== TG 18:2_42:7 ==

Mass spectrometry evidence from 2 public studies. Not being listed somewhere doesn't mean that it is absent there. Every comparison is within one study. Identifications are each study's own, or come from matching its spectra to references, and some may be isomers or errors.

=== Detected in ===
- liver (Mus musculus) [1 study]
- liver tumor (Mus musculus) [1 study]

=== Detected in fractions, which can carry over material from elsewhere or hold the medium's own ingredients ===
- SH-SY5Y cells, endolysosomes (Homo sapiens) [1 study]

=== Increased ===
- high fat diet vs control diet, both PBS injected, in liver of adult male C57BL/6N mice: 4.4x (n=4)